# Protein content of human HepG2 cells lacking MIC26 (APOO), grown in high-glucose medium (rows 1–222 of 3559)

MIC26 (apolipoprotein O) is an inner mitochondrial membrane subunit of the MICOS complex, which organises cristae. MIC26 has been linked to diabetes and to lipid accumulation in the liver. HepG2 cells with MIC26 deleted by CRISPR double-nickase editing were grown for three weeks in DMEM with 4.5 g/l glucose to mimic hyperglycemia, then analysed as whole-cell lysates.

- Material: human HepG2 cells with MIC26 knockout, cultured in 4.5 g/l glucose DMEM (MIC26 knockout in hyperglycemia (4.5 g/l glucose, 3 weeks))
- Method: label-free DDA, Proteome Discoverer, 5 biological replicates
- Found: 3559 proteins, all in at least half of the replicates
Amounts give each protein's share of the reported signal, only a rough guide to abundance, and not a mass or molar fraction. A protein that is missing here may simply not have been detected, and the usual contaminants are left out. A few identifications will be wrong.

HSPD1 (60 kDa heat shock protein, mitochondrial) [P10809]: 7%; ACTB (Actin, cytoplasmic 1) [P60709]: 3.8%; H2BC12 (Histone H2B type 1-K) [O60814]: 3.3%; HSPA5 (Endoplasmic reticulum chaperone BiP) [P11021]: 2.6%; H2AC18 (Histone H2A type 2-A) [Q6FI13]: 2.3%; HSPE1 (10 kDa heat shock protein, mitochondrial) [P61604]: 1.9%; HSP90B1 (Endoplasmin) [P14625]: 1.4%; ENO1 (Alpha-enolase) [P06733]: 1.3%; HSPA9 (Stress-70 protein, mitochondrial) [P38646]: 1.3%; P4HB (Protein disulfide-isomerase) [P07237]: 1.2%; H3C15 (Histone H3.2) [Q71DI3]: 1.1%; HSP90AB1 (Heat shock protein HSP 90-beta) [P08238]: 1%; GLUD1 (Glutamate dehydrogenase 1, mitochondrial) [P00367]: 1%; KRT8 (Keratin, type II cytoskeletal 8) [P05787]: 1%; ATP5F1B (ATP synthase F(1) complex subunit beta, mitochondrial) [P06576]: 1%; KRT18 (Keratin, type I cytoskeletal 18) [P05783]: 0.96%; PDIA3 (Protein disulfide-isomerase A3) [P30101]: 0.93%; ATP5F1A (ATP synthase F(1) complex subunit alpha, mitochondrial) [P25705]: 0.77%.
NPM1 (Nucleophosmin) [P06748]: 0.76%; NCL (Nucleolin) [P19338]: 0.76%; TUBB (Tubulin beta chain) [P07437]: 0.75%; HNRNPA2B1 (Heterogeneous nuclear ribonucleoproteins A2/B1) [P22626]: 0.72%; EEF1A1 (Elongation factor 1-alpha 1) [P68104]: 0.67%; PDIA4 (Protein disulfide-isomerase A4) [P13667]: 0.67%; HSPA8 (Heat shock cognate 71 kDa protein) [P11142]: 0.66%; HNRNPM (Heterogeneous nuclear ribonucleoprotein M) [P52272]: 0.58%; HNRNPA1 (Heterogeneous nuclear ribonucleoprotein A1) [P09651]: 0.58%; PDIA6 (Protein disulfide-isomerase A6) [Q15084]: 0.56%; SPTBN1 (Spectrin beta chain, non-erythrocytic 1) [Q01082]: 0.5%; RRBP1 (Ribosome-binding protein 1) [Q9P2E9]: 0.5%; H4C1 (Histone H4) [P62805]: 0.49%; TUBA1B (Tubulin alpha-1B chain) [P68363]: 0.43%; PPIA (Peptidyl-prolyl cis-trans isomerase A) [P62937]: 0.43%; HNRNPU (Heterogeneous nuclear ribonucleoprotein U) [Q00839]: 0.42%; GAPDH (Glyceraldehyde-3-phosphate dehydrogenase) [P04406]: 0.4%; SFPQ (Splicing factor, proline- and glutamine-rich) [P23246]: 0.37%.
HNRNPK (Heterogeneous nuclear ribonucleoprotein K) [P61978]: 0.37%; PRDX1 (Peroxiredoxin-1) [Q06830]: 0.36%; MDH2 (Malate dehydrogenase, mitochondrial) [P40926]: 0.36%; LMNB1 (Lamin-B1) [P20700]: 0.34%; LMNA (Prelamin-A/C) [P02545]: 0.32%; LRPPRC (Leucine-rich PPR motif-containing protein, mitochondrial) [P42704]: 0.32%; FASN (Fatty acid synthase) [P49327]: 0.32%; AKR1C1 (Aldo-keto reductase family 1 member C1) [Q04828]: 0.31%; CKAP4 (Cytoskeleton-associated protein 4) [Q07065]: 0.31%; HNRNPC (Heterogeneous nuclear ribonucleoproteins C1/C2) [P07910]: 0.31%; SHMT2 (Serine hydroxymethyltransferase, mitochondrial) [P34897]: 0.3%; ALDOA (Fructose-bisphosphate aldolase A) [P04075]: 0.3%; ACTN4 (Alpha-actinin-4) [O43707]: 0.3%; UGDH (UDP-glucose 6-dehydrogenase) [O60701]: 0.28%; TKT (Transketolase) [P29401]: 0.28%; FLNB (Filamin-B) [O75369]: 0.28%; VDAC1 (Non-selective voltage-gated ion channel VDAC1) [P21796]: 0.28%; RPS27A (Ubiquitin-ribosomal protein eS31 fusion protein) [P62979]: 0.27%.
PNN (Pinin) [Q9H307]: 0.27%; PEBP1 (Phosphatidylethanolamine-binding protein 1) [P30086]: 0.26%; SRSF1 (Serine/arginine-rich splicing factor 1) [Q07955]: 0.25%; EEF2 (Elongation factor 2) [P13639]: 0.24%; PHB1 (Prohibitin 1) [P35232]: 0.24%; ALDH2 (Aldehyde dehydrogenase, mitochondrial) [P05091]: 0.24%; PKM (Pyruvate kinase PKM) [P14618]: 0.23%; PGK1 (Phosphoglycerate kinase 1) [P00558]: 0.23%; XRCC6 (X-ray repair cross-complementing protein 6) [P12956]: 0.23%; TUFM (Elongation factor Tu, mitochondrial) [P49411]: 0.23%; CES1 (Liver carboxylesterase 1) [P23141]: 0.22%; HNRNPL (Heterogeneous nuclear ribonucleoprotein L) [P14866]: 0.21%; VCP (Transitional endoplasmic reticulum ATPase) [P55072]: 0.21%; CANX (Calnexin) [P27824]: 0.21%; RAN (GTP-binding nuclear protein Ran) [P62826]: 0.21%; HADHB (Trifunctional enzyme subunit beta, mitochondrial) [P55084]: 0.21%; HSD17B4 (Peroxisomal multifunctional enzyme type 2) [P51659]: 0.2%; GANAB (Neutral alpha-glucosidase AB) [Q14697]: 0.2%.
GPC3 (Glypican-3) [P51654]: 0.19%; ALDH4A1 (Delta-1-pyrroline-5-carboxylate dehydrogenase, mitochondrial) [P30038]: 0.19%; SPTAN1 (Spectrin alpha chain, non-erythrocytic 1) [Q13813]: 0.19%; PPIB (Peptidyl-prolyl cis-trans isomerase B) [P23284]: 0.19%; XRCC5 (X-ray repair cross-complementing protein 5) [P13010]: 0.18%; HSPA1B (Heat shock 70 kDa protein 1B) [P0DMV9]: 0.18%; ETFB (Electron transfer flavoprotein subunit beta) [P38117]: 0.18%; PTBP1 (Polypyrimidine tract-binding protein 1) [P26599]: 0.18%; HNRNPA3 (Heterogeneous nuclear ribonucleoprotein A3) [P51991]: 0.18%; MYH9 (Myosin-9) [P35579]: 0.18%; ATP1A1 (Sodium/potassium-transporting ATPase subunit alpha-1) [P05023]: 0.17%; KHSRP (Far upstream element-binding protein 2) [Q92945]: 0.17%; FLNA (Filamin-A) [P21333]: 0.17%; RPN1 (Dolichyl-diphosphooligosaccharide--protein glycosyltransferase subunit 1) [P04843]: 0.17%; HADHA (Trifunctional enzyme subunit alpha, mitochondrial) [P40939]: 0.17%; IMMT (MICOS complex subunit MIC60) [Q16891]: 0.16%; ACAT1 (Acetyl-CoA acetyltransferase, mitochondrial) [P24752]: 0.16%; LDHA (L-lactate dehydrogenase A chain) [P00338]: 0.16%.
CS (Citrate synthase, mitochondrial) [O75390]: 0.16%; SLC25A5 (ADP/ATP translocase 2) [P05141]: 0.16%; AK2 (Adenylate kinase 2, mitochondrial) [P54819]: 0.16%; IDH1 (Isocitrate dehydrogenase [NADP] cytoplasmic) [O75874]: 0.16%; EPB41L2 (Band 4.1-like protein 2) [O43491]: 0.16%; ERP29 (Endoplasmic reticulum resident protein 29) [P30040]: 0.15%; CALR (Calreticulin) [P27797]: 0.15%; HSP90AA1 (Heat shock protein HSP 90-alpha) [P07900]: 0.15%; DDX17 (Probable ATP-dependent RNA helicase DDX17) [Q92841]: 0.15%; IGF2BP1 (Insulin-like growth factor 2 mRNA-binding protein 1) [Q9NZI8]: 0.15%; PCK2 (Phosphoenolpyruvate carboxykinase [GTP], mitochondrial) [Q16822]: 0.15%; ACO2 (Aconitate hydratase, mitochondrial) [Q99798]: 0.15%; POR (NADPH--cytochrome P450 reductase) [P16435]: 0.15%; CTSD (Cathepsin D) [P07339]: 0.15%; ALDH1A1 (Aldehyde dehydrogenase 1A1) [P00352]: 0.15%; MATR3 (Matrin-3) [P43243]: 0.14%; PHGDH (D-3-phosphoglycerate dehydrogenase) [O43175]: 0.14%; GARS1 (Glycine--tRNA ligase) [P41250]: 0.14%.
CCT6A (T-complex protein 1 subunit zeta) [P40227]: 0.14%; MYH10 (Myosin-10) [P35580]: 0.14%; RPL12 (Large ribosomal subunit protein uL11) [P30050]: 0.14%; ILF3 (Interleukin enhancer-binding factor 3) [Q12906]: 0.14%; PSAT1 (Phosphoserine aminotransferase) [Q9Y617]: 0.14%; DHX9 (ATP-dependent RNA helicase A) [Q08211]: 0.13%; FABP1 (Fatty acid-binding protein, liver) [P07148]: 0.13%; GSTA1 (Glutathione S-transferase A1) [P08263]: 0.13%; KRT19 (Keratin, type I cytoskeletal 19) [P08727]: 0.13%; SRSF3 (Serine/arginine-rich splicing factor 3) [P84103]: 0.13%; SND1 (Staphylococcal nuclease domain-containing protein 1) [Q7KZF4]: 0.13%; ALDH18A1 (Delta-1-pyrroline-5-carboxylate synthase) [P54886]: 0.13%; PVR (Poliovirus receptor) [P15151]: 0.13%; AHCY (Adenosylhomocysteinase) [P23526]: 0.13%; RPL4 (Large ribosomal subunit protein uL4) [P36578]: 0.13%; CLTC (Clathrin heavy chain 1) [Q00610]: 0.13%; TXNDC5 (Thioredoxin domain-containing protein 5) [Q8NBS9]: 0.13%; NONO (Non-POU domain-containing octamer-binding protein) [Q15233]: 0.13%.
HYOU1 (Hypoxia up-regulated protein 1) [Q9Y4L1]: 0.13%; AK4 (Adenylate kinase 4, mitochondrial) [P27144]: 0.13%; VDAC2 (Non-selective voltage-gated ion channel VDAC2) [P45880]: 0.12%; SLC3A2 (Amino acid transporter heavy chain SLC3A2) [P08195]: 0.12%; HNRNPH1 (Heterogeneous nuclear ribonucleoprotein H) [P31943]: 0.12%; YWHAB (14-3-3 protein beta/alpha) [P31946]: 0.12%; CCT2 (T-complex protein 1 subunit beta) [P78371]: 0.11%; C4A (Complement C4-A) [P0C0L4]: 0.11%; ETFA (Electron transfer flavoprotein subunit alpha, mitochondrial) [P13804]: 0.11%; CAT (Catalase) [P04040]: 0.11%; RPS19 (Small ribosomal subunit protein eS19) [P39019]: 0.11%; HDLBP (Vigilin) [Q00341]: 0.11%; EIF4A1 (Eukaryotic initiation factor 4A-I) [P60842]: 0.11%; GOT2 (Aspartate aminotransferase, mitochondrial) [P00505]: 0.11%; EEF1G (Elongation factor 1-gamma) [P26641]: 0.11%; PYCR1 (Pyrroline-5-carboxylate reductase 1, mitochondrial) [P32322]: 0.11%; RPSA (Small ribosomal subunit protein uS2) [P08865]: 0.11%; MTTP (Microsomal triglyceride transfer protein large subunit) [P55157]: 0.11%.
SSB (Lupus La protein) [P05455]: 0.11%; UQCRC1 (Cytochrome b-c1 complex subunit 1, mitochondrial) [P31930]: 0.11%; ATP5PO (ATP synthase peripheral stalk subunit OSCP, mitochondrial) [P48047]: 0.11%; MARS1 (Methionine--tRNA ligase, cytoplasmic) [P56192]: 0.11%; ACAA2 (3-ketoacyl-CoA thiolase, mitochondrial) [P42765]: 0.11%; TPI1 (Triosephosphate isomerase) [P60174]: 0.11%; EPRS1 (Bifunctional glutamate/proline--tRNA ligase) [P07814]: 0.11%; H1-4 (Histone H1.4) [P10412]: 0.11%; SLC25A3 (Solute carrier family 25 member 3) [Q00325]: 0.11%; DDX39B (Spliceosome RNA helicase DDX39B) [Q13838]: 0.1%; VIL1 (Villin-1) [P09327]: 0.1%; H2AC25 (Histone H2A type 3) [Q7L7L0]: 0.1%; KHDRBS1 (KH domain-containing, RNA-binding, signal transduction-associated protein 1) [Q07666]: 0.1%; MKI67 (Proliferation marker protein Ki-67) [P46013]: 0.1%; PABPC1 (Polyadenylate-binding protein 1) [P11940]: 0.1%; COX5A (Cytochrome c oxidase subunit 5A, mitochondrial) [P20674]: 0.1%; ANXA5 (Annexin A5) [P08758]: 0.1%; PRDX3 (Thioredoxin-dependent peroxide reductase, mitochondrial) [P30048]: 0.099%.
TUBB4B (Tubulin beta-4B chain) [P68371]: 0.099%; CLIC1 (Chloride intracellular channel protein 1) [O00299]: 0.099%; ACADSB (Short/branched chain specific acyl-CoA dehydrogenase, mitochondrial) [P45954]: 0.098%; AGMAT (Guanidino acid hydrolase, mitochondrial) [Q9BSE5]: 0.098%; ATIC (Bifunctional purine biosynthesis protein ATIC) [P31939]: 0.098%; TRIM28 (Transcription intermediary factor 1-beta) [Q13263]: 0.097%; ACSS3 (Acyl-CoA synthetase short-chain family member 3, mitochondrial) [Q9H6R3]: 0.097%; DSP (Desmoplakin) [P15924]: 0.097%; RPS4X (Small ribosomal subunit protein eS4, X isoform) [P62701]: 0.097%; PARK7 (Parkinson disease protein 7) [Q99497]: 0.097%; PLIN2 (Perilipin-2) [Q99541]: 0.096%; PRDX2 (Peroxiredoxin-2) [P32119]: 0.095%; CSTF3 (Cleavage stimulation factor subunit 3) [Q12996]: 0.094%; AHNAK (Neuroblast differentiation-associated protein AHNAK) [Q09666]: 0.094%; ACOT2 (Acyl-coenzyme A thioesterase 2, mitochondrial) [P49753]: 0.094%; RBMX (RNA-binding motif protein, X chromosome) [P38159]: 0.094%; LMNB2 (Lamin-B2) [Q03252]: 0.093%; GDI2 (Rab GDP dissociation inhibitor beta) [P50395]: 0.093%.
EEF1D (Elongation factor 1-delta) [P29692]: 0.093%; CCT3 (T-complex protein 1 subunit gamma) [P49368]: 0.092%; SLC25A13 (Electrogenic aspartate/glutamate antiporter SLC25A13, mitochondrial) [Q9UJS0]: 0.091%; CFL1 (Cofilin-1) [P23528]: 0.09%; CTTN (Src substrate cortactin) [Q14247]: 0.09%; FN1 (Fibronectin) [P02751]: 0.09%; FUBP1 (Far upstream element-binding protein 1) [Q96AE4]: 0.09%; RALY (RNA-binding protein Raly) [Q9UKM9]: 0.088%; HNRNPR (Heterogeneous nuclear ribonucleoprotein R) [O43390]: 0.088%; RPL5 (Large ribosomal subunit protein uL18) [P46777]: 0.088%; CCT7 (T-complex protein 1 subunit eta) [Q99832]: 0.087%; CTSB (Cathepsin B) [P07858]: 0.087%; FDXR (NADPH:adrenodoxin oxidoreductase, mitochondrial) [P22570]: 0.087%; CYCS (Cytochrome c) [P99999]: 0.087%; PTMA (Prothymosin alpha) [P06454]: 0.087%; NQO1 (NAD(P)H dehydrogenase [quinone] 1) [P15559]: 0.086%; FUS (RNA-binding protein FUS) [P35637]: 0.085%; RPS3 (Small ribosomal subunit protein uS3) [P23396]: 0.085%.
SRSF7 (Serine/arginine-rich splicing factor 7) [Q16629]: 0.085%; SLIRP (SRA stem-loop-interacting RNA-binding protein, mitochondrial) [Q9GZT3]: 0.084%; PGAM1 (Phosphoglycerate mutase 1) [P18669]: 0.084%; CCT8 (T-complex protein 1 subunit theta) [P50990]: 0.084%; AK3 (GTP:AMP phosphotransferase AK3, mitochondrial) [Q9UIJ7]: 0.084%; SRRM2 (Serine/arginine repetitive matrix protein 2) [Q9UQ35]: 0.083%; TUBB4A (Tubulin beta-4A chain) [P04350]: 0.083%; SERPINH1 (Serpin H1) [P50454]: 0.083%; ANXA6 (Annexin A6) [P08133]: 0.083%; ILF2 (Interleukin enhancer-binding factor 2) [Q12905]: 0.082%; STMN1 (Stathmin) [P16949]: 0.082%; UQCRC2 (Cytochrome b-c1 complex subunit 2, mitochondrial) [P22695]: 0.081%; RPS2 (Small ribosomal subunit protein uS5) [P15880]: 0.081%; STOML2 (Stomatin-like protein 2, mitochondrial) [Q9UJZ1]: 0.08%; UBA1 (Ubiquitin-like modifier-activating enzyme 1) [P22314]: 0.079%; TPR (Nucleoprotein TPR) [P12270]: 0.079%; MIF (Macrophage migration inhibitory factor) [P14174]: 0.079%; TPM4 (Tropomyosin alpha-4 chain) [P67936]: 0.078%.
NIPSNAP1 (Protein NipSnap homolog 1) [Q9BPW8]: 0.078%; EIF3A (Eukaryotic translation initiation factor 3 subunit A) [Q14152]: 0.076%; NHERF1 (Na(+)/H(+) exchange regulatory cofactor NHE-RF1) [O14745]: 0.076%; ACAT2 (Acetyl-CoA acetyltransferase, cytosolic) [Q9BWD1]: 0.075%; EEF1B2 (Elongation factor 1-beta) [P24534]: 0.075%; HNRNPD (Heterogeneous nuclear ribonucleoprotein D0) [Q14103]: 0.075%.

The mitochondrial chaperonin HSPD1 heads the list, followed by actin, core histones and ER chaperones. Metabolic enzymes such as glutamate dehydrogenase, mitochondrial malate dehydrogenase and fatty acid synthase are also among the more abundant proteins.